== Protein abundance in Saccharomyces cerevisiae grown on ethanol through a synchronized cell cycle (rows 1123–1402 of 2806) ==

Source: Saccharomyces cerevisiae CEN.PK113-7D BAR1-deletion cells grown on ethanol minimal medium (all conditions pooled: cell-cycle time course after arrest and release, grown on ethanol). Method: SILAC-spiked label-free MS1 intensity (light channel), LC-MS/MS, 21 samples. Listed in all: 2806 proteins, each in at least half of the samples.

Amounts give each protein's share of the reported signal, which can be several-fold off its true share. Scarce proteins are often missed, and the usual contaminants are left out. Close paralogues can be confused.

rank,gene name,accession,protein,abundance (ppm),seen in
1123,ERG3,P32353,Delta(7)-sterol 5(6)-desaturase ERG3,58,21/21
1124,MGM1,P32266,"Dynamin-like GTPase MGM1, mitochondrial",58,21/21
1125,YML6,P51998,Large ribosomal subunit protein uL4m,58,21/21
1126,YKE2,P52553,Prefoldin subunit 6,58,21/21
1127,GRX3,Q03835,Monothiol glutaredoxin-3,58,21/21
1128,WHI2,P12611,Growth regulation protein,57,21/21
1129,AAP1,P37898,Alanine/arginine aminopeptidase,57,21/21
1130,GIM5,Q04493,Prefoldin subunit 5,57,21/21
1131,MRP17,P28778,Small ribosomal subunit protein bS6m,57,21/21
1132,SRP101,P32916,Signal recognition particle receptor subunit alpha homolog,57,21/21
1133,MRPS12,P53732,Small ribosomal subunit protein uS12m,56,21/21
1134,UBA2,P52488,Ubiquitin-activating enzyme E1-like,56,21/21
1135,PAF1,P38351,RNA polymerase II-associated protein 1,56,21/21
1136,ARP7,Q12406,Actin-related protein 7,56,21/21
1137,EXG1,P23776,"Glucan 1,3-beta-glucosidase I/II",56,21/21
1138,MRPL27,P36526,Large ribosomal subunit protein mL41,56,21/21
1139,TMA108,P40462,Protein TMA108,56,21/21
1140,MEX67,Q99257,mRNA export factor MEX67,56,21/21
1141,ARD1,P07347,N-terminal acetyltransferase A complex catalytic subunit ARD1,56,21/21
1142,SLY1,P22213,Protein SLY1,55,21/21
1143,SEC28,P40509,Coatomer subunit epsilon,55,21/21
1144,HEK2,P38199,Heterogeneous nuclear rnp K-like protein 2,55,21/21
1145,RPL36A,P05745,Large ribosomal subunit protein eL36A,55,21/21
1146,UFD4,P33202,Ubiquitin fusion degradation protein 4,55,21/21
1147,BNA4,P38169,Kynurenine 3-monooxygenase,54,21/21
1148,ELP3,Q02908,Elongator complex protein 3,54,21/21
1149,TUM1,Q08686,Thiosulfate sulfurtransferase TUM1,54,21/21
1150,PAM18,Q07914,Mitochondrial import inner membrane translocase subunit TIM14,54,21/21
1151,YPT52,P36018,GTP-binding protein YPT52,54,21/21
1152,SHS1,Q07657,Seventh homolog of septin 1,54,21/21
1153,SER2,P42941,Phosphoserine phosphatase,54,21/21
1154,YJL133C-A,Q3E7A3,Uncharacterized protein YJL133C-A,54,21/21
1155,YMR074C,Q04773,Uncharacterized protein YMR074C,54,21/21
1156,LTP1,P40347,Low molecular weight phosphotyrosine protein phosphatase,54,21/21
1157,RTG2,P32608,Retrograde regulation protein 2,53,21/21
1158,TES1,P41903,Peroxisomal acyl-coenzyme A thioester hydrolase 1,53,21/21
1159,ERP1,Q05359,Protein ERP1,53,21/21
1160,DDR48,P18899,Stress protein DDR48,53,21/21
1161,CDC10,P25342,Cell division control protein 10,53,21/21
1162,COQ8,P27697,"Atypical kinase COQ8, mitochondrial",53,21/21
1163,UBC9,P50623,SUMO-conjugating enzyme UBC9,53,21/21
1164,PAM1,P37304,Protein PAM1,53,19/21
1165,HPA3,P39979,D-amino-acid N-acetyltransferase HPA3,52,21/21
1166,SPB1,P25582,27S pre-rRNA (guanosine(2922)-2'-O)-methyltransferase,52,21/21
1167,SSQ1,Q05931,"Iron-sulfur cluster biogenesis chaperone, mitochondrial",52,21/21
1168,YGR250C,P53316,Uncharacterized RNA-binding protein YGR250C,52,21/21
1169,SOL2,P37262,6-phosphogluconolactonase-like protein 2,51,21/21
1170,RML2,P32611,Large ribosomal subunit protein uL2m,51,21/21
1171,TAE1,P38340,Alpha N-terminal protein methyltransferase 1,51,21/21
1172,MET12,P46151,Methylenetetrahydrofolate reductase 1,51,21/21
1173,SFI1,Q12369,Protein SFI1,51,20/21
1174,CKI1,P20485,Choline kinase,51,21/21
1175,YOP1,Q12402,Protein YOP1,50,21/21
1176,RSM25,P40496,Small ribosomal subunit protein mS23,50,21/21
1177,CTP1,P38152,Tricarboxylate transport protein,50,21/21
1178,GRE2,Q12068,NADPH-dependent methylglyoxal reductase GRE2,50,21/21
1179,STE23,Q06010,A-factor-processing enzyme,50,21/21
1180,YOR020W-A,Q3E824,Uncharacterized protein YOR020W-A,50,21/21
1181,GLC8,P41818,Protein GLC8,50,21/21
1182,HIS6,P40545,1-(5-phosphoribosyl)-5-[(5-phosphoribosylamino)methylideneamino] imidazole-4-carboxamide isomerase,50,21/21
1183,CDC11,P32458,Cell division control protein 11,50,21/21
1184,SRP40,P32583,Suppressor protein SRP40,50,21/21
1185,TPS3,P38426,Trehalose synthase complex regulatory subunit TPS3,50,21/21
1186,MRPL36,P36531,Large ribosomal subunit protein bL31m,50,21/21
1187,NOP4,P37838,Nucleolar protein 4,50,21/21
1188,GCY1,P14065,Glycerol 2-dehydrogenase (NADP(+)),49,21/21
1189,SCD6,P45978,Protein SCD6,49,21/21
1190,PPX1,P38698,Polyphosphatase,49,21/21
1191,PDR16,P53860,Phosphatidylinositol transfer protein PDR16,49,21/21
1192,TCB3,Q03640,Tricalbin-3,49,21/21
1193,YDR061W,Q12298,Uncharacterized ABC transporter ATP-binding protein YDR061W,49,21/21
1194,BCP1,Q06338,Protein BCP1,49,21/21
1195,MCM4,P30665,DNA replication licensing factor MCM4,49,21/21
1196,RLP24,Q07915,Ribosome biogenesis protein RLP24,49,21/21
1197,RCL1,Q08096,rRNA processing protein RCL1,49,21/21
1198,RRP9,Q06506,Ribosomal RNA-processing protein 9,49,21/21
1199,KAP95,Q06142,Importin subunit beta-1,49,21/21
1200,MNL2,Q12205,Putative endoplasmic reticulum mannosidase MNL2,49,16/21
1201,ATP14,Q12349,"ATP synthase subunit H, mitochondrial",49,21/21
1202,LSO2,Q3E772,Protein LSO2,49,21/21
1203,SRY1,P36007,L-threo-3-hydroxyaspartate ammonia-lyase,49,21/21
1204,GLO1,P50107,Glyoxalase I,49,21/21
1205,NOP6,Q07623,Nucleolar protein 6,48,21/21
1206,HEM12,P32347,Uroporphyrinogen decarboxylase,48,21/21
1207,ARC15,P40518,Actin-related protein 2/3 complex subunit 5,48,21/21
1208,SSP120,P39931,Protein SSP120,48,21/21
1209,YLH47,Q06493,"LETM1 domain-containing protein YLH47, mitochondrial",48,21/21
1210,VPH1,P32563,"V-type proton ATPase subunit a, vacuolar isoform",48,21/21
1211,RIC1,P40395,Guanine nucleotide exchange factor subunit RIC1,48,21/21
1212,HBS1,P32769,Elongation factor 1 alpha-like protein,48,21/21
1213,ELP2,P42935,Elongator complex protein 2,48,21/21
1214,RET1,P22276,DNA-directed RNA polymerase III subunit RPC2,48,21/21
1215,PUF3,Q07807,mRNA-binding protein PUF3,48,21/21
1216,NAN1,Q02931,NET1-associated nuclear protein 1,48,21/21
1217,TDA3,P38758,Putative oxidoreductase TDA3,48,21/21
1218,RPF2,P36160,Ribosome biogenesis protein RPF2,47,21/21
1219,KRR1,P25586,KRR1 small subunit processome component,47,21/21
1220,SPN1,Q06505,Transcription factor SPN1,47,21/21
1221,RHO2,P06781,GTP-binding protein RHO2,47,21/21
1222,DTD1,Q07648,D-aminoacyl-tRNA deacylase,47,21/21
1223,CEM1,P39525,3-oxoacyl-[acyl-carrier-protein] synthase homolog,47,21/21
1224,LOC1,P43586,60S ribosomal subunit assembly/export protein LOC1,47,21/21
1225,BRO1,P48582,Vacuolar-sorting protein BRO1,47,21/21
1226,ROK1,P45818,ATP-dependent RNA helicase ROK1,47,21/21
1227,RTF1,P53064,RNA polymerase-associated protein RTF1,47,21/21
1228,FAA2,P39518,Long-chain-fatty-acid--CoA ligase 2,47,21/21
1229,PBY1,P38254,Probable tubulin--tyrosine ligase PBY1,47,21/21
1230,NUC1,P08466,Mitochondrial nuclease,47,21/21
1231,LSM1,P47017,LSM1-LSM7 complex subunit LSM1,47,21/21
1232,CYC8,P14922,General transcriptional corepressor CYC8,46,21/21
1233,DUS3,Q06053,tRNA-dihydrouridine(47) synthase [NAD(P)(+)],46,21/21
1234,OLE1,P21147,Acyl-CoA desaturase 1,46,21/21
1235,AMD1,P15274,AMP deaminase,46,21/21
1236,NMA111,P53920,Pro-apoptotic serine protease NMA111,46,21/21
1237,URA8,P38627,CTP synthase 2,46,21/21
1238,ESF1,Q06344,Pre-rRNA-processing protein ESF1,46,21/21
1239,DOA1,P36037,Protein DOA1,46,21/21
1240,RSC6,P25632,Chromatin structure-remodeling complex protein RSC6,46,20/21
1241,END3,P39013,Actin cytoskeleton-regulatory complex protein END3,46,21/21
1242,VMA7,P39111,V-type proton ATPase subunit F,46,21/21
1243,MRP49,P32388,Large ribosomal subunit protein mL61,46,21/21
1244,LTV1,P34078,Protein LTV1,46,21/21
1245,COA3,Q3E7B2,"Cytochrome c oxidase assembly factor 3, mitochondrial",46,21/21
1246,RPA43,P46669,DNA-directed RNA polymerase I subunit RPA43,46,21/21
1247,SOF1,P33750,Protein SOF1,46,21/21
1248,UBP15,P50101,Ubiquitin carboxyl-terminal hydrolase 15,45,21/21
1249,ENT3,P47160,Epsin-3,45,21/21
1250,YHR112C,P38716,Uncharacterized trans-sulfuration enzyme YHR112C,45,21/21
1251,STR3,P53101,Cystathionine beta-lyase,45,21/21
1252,PAN5,P38787,2-dehydropantoate 2-reductase,45,21/21
1253,HEM13,P11353,Oxygen-dependent coproporphyrinogen-III oxidase,45,21/21
1254,MRP10,O75012,Small ribosomal subunit protein mS37,45,21/21
1255,TSL1,P38427,Trehalose synthase complex regulatory subunit TSL1,45,21/21
1256,PNO1,Q99216,Pre-rRNA-processing protein PNO1,45,21/21
1257,ADI1,Q03677,Acireductone dioxygenase,45,21/21
1258,SPB4,P25808,ATP-dependent rRNA helicase SPB4,44,21/21
1259,MRPL19,P53875,Large ribosomal subunit protein uL11m,44,21/21
1260,CTR9,P89105,RNA polymerase-associated protein CTR9,44,21/21
1261,NAS2,P40555,Probable 26S proteasome regulatory subunit p27,44,21/21
1262,IMH1,Q06704,Golgin IMH1,44,21/21
1263,PAC10,P48363,Prefoldin subunit 3,44,21/21
1264,PNP1,Q05788,Purine nucleoside phosphorylase,44,21/21
1265,NSA2,P40078,Ribosome biogenesis protein NSA2,44,21/21
1266,MET2,P08465,Homoserine O-acetyltransferase,44,21/21
1267,ADY2,P25613,Accumulation of dyads protein 2,44,21/21
1268,YIR035C,P40579,Uncharacterized oxidoreductase YIR035C,44,21/21
1269,GCD6,P32501,Translation initiation factor eIF2B subunit epsilon,44,21/21
1270,CDC73,Q06697,Cell division control protein 73,44,21/21
1271,MNN9,P39107,Mannan polymerase complexes subunit MNN9,43,21/21
1272,MDG1,P53885,Signal transduction protein MDG1,43,21/21
1273,HMT1,P38074,Protein arginine N-methyltransferase 1,43,21/21
1274,CAB1,Q04430,Pantothenate kinase CAB1,43,21/21
1275,YPR127W,Q06494,Putative pyridoxal reductase,43,21/21
1276,GIM4,P40005,Prefoldin subunit 2,43,21/21
1277,TRM1,P15565,"tRNA (guanine(26)-N(2))-dimethyltransferase, mitochondrial",43,21/21
1278,CET1,O13297,mRNA-capping enzyme subunit beta,43,21/21
1279,PSG1,P36081,PMA1 stabilization in the Golgi protein 1,43,21/21
1280,WBP1,P33767,Dolichyl-diphosphooligosaccharide--protein glycosyltransferase subunit WBP1,43,21/21
1281,REH1,Q06709,Cytoplasmic 60S subunit biogenesis factor REH1,43,21/21
1282,YHR097C,P38809,Uncharacterized protein YHR097C,42,21/21
1283,UTP22,P53254,U3 small nucleolar RNA-associated protein 22,42,21/21
1284,EFG1,Q3E705,rRNA-processing protein EFG1,42,21/21
1285,GPA1,P08539,Guanine nucleotide-binding protein alpha-1 subunit,42,21/21
1286,RPO31,P04051,DNA-directed RNA polymerase III subunit RPC1,42,21/21
1287,FSF1,Q12029,Sideroflexin FSF1,42,21/21
1288,SUC2,P00724,Invertase 2,42,21/21
1289,TY1B-PR2/TY1B-ML1/TY1B-H,P0C2J0,Transposon Ty1-PR2 Gag-Pol polyprotein,42,21/21
1290,ERG12,P07277,Mevalonate kinase,42,21/21
1291,DOM34,P33309,Protein DOM34,42,21/21
1292,YPT31,P38555,GTP-binding protein YPT31/YPT8,41,21/21
1293,TFA2,P36145,Transcription initiation factor IIE subunit beta,41,21/21
1294,VAR1,P02381,Small ribosomal subunit protein uS3m,41,21/21
1295,GIM3,P53900,Prefoldin subunit 4,41,21/21
1296,RQC2,Q12532,Ribosome quality control complex subunit 2,41,21/21
1297,PSP2,P50109,Protein PSP2,41,21/21
1298,SNZ2/SNZ3,P53824,Probable pyridoxal 5'-phosphate synthase subunit SNZ2,41,21/21
1299,NDE2,Q07500,"External NADH-ubiquinone oxidoreductase 2, mitochondrial",41,21/21
1300,DRE2,P36152,Fe-S cluster assembly protein DRE2,41,21/21
1301,RPA34,P47006,DNA-directed RNA polymerase I subunit RPA34,41,21/21
1302,PGA2,P53903,Processing of GAS1 and ALP protein 2,41,21/21
1303,TRM82,Q03774,tRNA (guanine-N(7)-)-methyltransferase non-catalytic subunit TRM82,41,21/21
1304,LSM4,P40070,LSM complex subunit LSM4,41,21/21
1305,PHO85,P17157,Cyclin-dependent protein kinase PHO85,41,21/21
1306,DIS3,Q08162,Exosome complex exonuclease DIS3,40,21/21
1307,TRM8,Q12009,tRNA (guanine-N(7)-)-methyltransferase,40,21/21
1308,UBC13,P52490,Ubiquitin-conjugating enzyme E2 13,40,21/21
1309,BNA5,Q05979,Kynureninase,40,21/21
1310,TCB1,Q12466,Tricalbin-1,40,21/21
1311,UTP13,Q05946,U3 small nucleolar RNA-associated protein 13,40,21/21
1312,SKI8,Q02793,Antiviral protein SKI8,40,21/21
1313,APN1,P22936,Apurinic-apyrimidinic endonuclease 1,40,21/21
1314,APD1,P38281,Actin patches distal protein 1,40,21/21
1315,OSH3,P38713,Oxysterol-binding protein homolog 3,40,21/21
1316,SNF4,P12904,5'-AMP-activated protein kinase subunit gamma,40,21/21
1317,CCR4,P31384,CCR4-Not complex 3'-5'-exoribonuclease subunit Ccr4,40,21/21
1318,CAF16,P43569,CCR4-associated factor 16,40,21/21
1319,NUP159,P40477,Nucleoporin NUP159,39,21/21
1320,ERG1,P32476,Squalene epoxidase ERG1,39,21/21
1321,YTA12,P40341,Mitochondrial inner membrane m-AAA protease component YTA12,39,21/21
1322,EMP24,P32803,Endosomal protein P24B,39,21/21
1323,FPR2,P32472,Peptidyl-prolyl cis-trans isomerase FPR2,39,21/21
1324,SSF1,P38789,Ribosome biogenesis protein SSF1,39,21/21
1325,RIM11,P38615,Serine/threonine-protein kinase RIM11/MSD1,39,21/21
1326,IAH1,P41734,Isoamyl acetate-hydrolyzing esterase,39,21/21
1327,LSM8,P47093,LSM2-LSM8 complex subunit LSM8,39,21/21
1328,RSA4,P25382,Ribosome assembly protein 4,39,21/21
1329,ARP5,P53946,Actin-related protein 5,39,21/21
1330,UGA2,P38067,Succinate-semialdehyde dehydrogenase [NADP(+)],39,21/21
1331,MAK5,P38112,ATP-dependent RNA helicase MAK5,39,21/21
1332,ATP12,P22135,"Protein ATP12, mitochondrial",38,21/21
1333,FMP10,P40098,Uncharacterized mitochondrial membrane protein FMP10,38,21/21
1334,TSR1,Q07381,Ribosome biogenesis protein TSR1,38,21/21
1335,RFC3,P38629,Replication factor C subunit 3,38,21/21
1336,ARF2/ARF1,P19146,ADP-ribosylation factor 2,38,21/21
1337,RPB3,P16370,DNA-directed RNA polymerase II subunit RPB3,38,21/21
1338,GAS5,Q08193,"1,3-beta-glucanosyltransferase GAS5",38,21/21
1339,MRP2,P10663,Small ribosomal subunit protein uS14m,38,20/21
1340,UFD1,P53044,Ubiquitin fusion degradation protein 1,38,21/21
1341,ASP1,P38986,L-asparaginase 1,38,21/21
1342,SDO1,Q07953,Ribosome maturation protein SDO1,38,21/21
1343,TAN1,P53072,tRNA acetyltransferase TAN1,38,21/21
1344,GIR2,Q03768,Protein GIR2,38,21/21
1345,SRP21,P32342,Signal recognition particle subunit SRP21,38,21/21
1346,AFG3,P39925,Mitochondrial inner membrane m-AAA protease component YTA10,37,21/21
1347,YIP3,P53633,Prenylated Rab acceptor 1,37,21/21
1348,LSB1,P53281,LAS seventeen-binding protein 1,37,21/21
1349,MRPL44,P19956,Large ribosomal subunit protein mL53,37,21/21
1350,ALD3,P54114,Aldehyde dehydrogenase [NAD(P)+] 2,37,21/21
1351,RRP12,Q12754,Ribosomal RNA-processing protein 12,37,21/21
1352,SEH1,P53011,Nucleoporin SEH1,37,21/21
1353,PHO8,P11491,Repressible alkaline phosphatase,37,21/21
1354,ARC40,P38328,Actin-related protein 2/3 complex subunit 1,37,21/21
1355,YGL041W-A,P0C5N3,"Uncharacterized protein YGL041W-A, mitochondrial",37,21/21
1356,SGN1,P40561,RNA-binding protein SGN1,37,21/21
1357,CMK1,P27466,Calcium/calmodulin-dependent protein kinase I,37,21/21
1358,NET1,P47035,Nucleolar protein NET1,37,21/21
1359,YGR021W,P53212,Probable transcriptional regulatory protein HAH1,37,21/21
1360,NAT5,Q08689,N-alpha-acetyltransferase NAT5,36,21/21
1361,POT1,P27796,"3-ketoacyl-CoA thiolase, peroxisomal",36,21/21
1362,RRP4,P38792,Exosome complex component RRP4,36,21/21
1363,MLP1,Q02455,Protein MLP1,36,21/21
1364,NMD3,P38861,60S ribosomal export protein NMD3,36,21/21
1365,YBR085C-A,O43137,Uncharacterized protein YBR085C-A,36,21/21
1366,RSM10,Q03201,Small ribosomal subunit protein uS10m,36,21/21
1367,PRI1,P10363,DNA primase small subunit,36,21/21
1368,VPS29,P38759,Vacuolar protein sorting-associated protein 29,36,21/21
1369,DBP9,Q06218,ATP-dependent RNA helicase DBP9,36,21/21
1370,CMS1,Q07897,Protein CMS1,36,21/21
1371,MRPL28,P36527,Large ribosomal subunit protein mL40,36,21/21
1372,YGR266W,P53326,Uncharacterized protein YGR266W,35,21/21
1373,VPS13,Q07878,Intermembrane lipid transfer protein VPS13,35,21/21
1374,DRS1,P32892,ATP-dependent RNA helicase DRS1,35,21/21
1375,TDA10,P42938,Probable ATP-dependent kinase TDA10,35,21/21
1376,LSM7,P53905,LSM complex subunit LSM7,35,21/21
1377,CWH41,P53008,Mannosyl-oligosaccharide glucosidase,35,21/21
1378,PTM1,P32857,Membrane protein PTM1,35,21/21
1379,RIB1,P38066,GTP cyclohydrolase-2,35,21/21
1380,BDF1,P35817,Bromodomain-containing factor 1,35,21/21
1381,TOM20,P35180,Mitochondrial import receptor subunit TOM20,35,21/21
1382,SMI1,P32566,Cell wall assembly regulator SMI1,34,21/21
1383,YMR178W,Q03219,Uncharacterized protein YMR178W,34,21/21
1384,HSP31,Q04432,Glutathione-independent glyoxalase HSP31,34,21/21
1385,CNB1,P25296,Calcineurin subunit B,34,21/21
1386,POX1,P13711,Acyl-coenzyme A oxidase,34,21/21
1387,MRPL6,P32904,Large ribosomal subunit protein uL6m,34,21/21
1388,OSH6,Q02201,Oxysterol-binding protein homolog 6,34,21/21
1389,PGM1,P33401,Phosphoglucomutase 1,34,21/21
1390,MHT1,Q12525,Homocysteine S-methyltransferase 1,34,21/21
1391,MAK21,Q12176,Ribosome biogenesis protein MAK21,34,21/21
1392,YGP1,P38616,Protein YGP1,34,21/21
1393,ERO1,Q03103,Endoplasmic oxidoreductin-1,34,21/21
1394,VPS41,P38959,Vacuolar protein sorting-associated protein 41,34,21/21
1395,OST1,P41543,Dolichyl-diphosphooligosaccharide--protein glycosyltransferase subunit 1,34,21/21
1396,RSM26,P47141,Small ribosomal subunit protein mS42,33,21/21
1397,MAL12/MAL32,P53341,Alpha-glucosidase MAL12,33,21/21
1398,UTP21,Q06078,U3 small nucleolar RNA-associated protein 21,33,21/21
1399,EMI2,Q04409,Putative glucokinase-2,33,21/21
1400,TOS1,P38288,"Probable circularly permuted 1,3-beta-glucanase TOS1",33,21/21
1401,COX1,P00401,Cytochrome c oxidase subunit 1,33,21/21
1402,XKS1,P42826,Xylulose kinase,33,21/21